## Anti-V5 pull-down of V5-tagged TDRD7 from interferon-treated human A549 cells

TDRD7 is a Tudor-domain protein that is induced by interferon and found in RNA granules. Human A549 cells expressing doxycycline-induced V5-tagged TDRD7 were pre-treated with interferon-alpha, and the tagged protein was captured with anti-V5 beads. The comparison is against cells expressing V5-tagged EGFP.

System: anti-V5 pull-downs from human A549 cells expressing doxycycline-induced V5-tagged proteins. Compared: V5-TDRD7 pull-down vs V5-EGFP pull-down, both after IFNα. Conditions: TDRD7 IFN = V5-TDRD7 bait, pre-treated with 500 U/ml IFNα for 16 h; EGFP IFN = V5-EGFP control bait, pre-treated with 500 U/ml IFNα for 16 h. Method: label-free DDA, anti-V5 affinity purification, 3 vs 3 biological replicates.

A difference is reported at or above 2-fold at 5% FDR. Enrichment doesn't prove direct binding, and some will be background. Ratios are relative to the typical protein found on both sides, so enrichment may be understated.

Of 202 proteins tested, 1 was enriched.

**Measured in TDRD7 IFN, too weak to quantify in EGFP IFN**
- Tudor domain-containing protein 7 (TDRD7)	3/3 replicates

The bait TDRD7 is enriched over the EGFP control.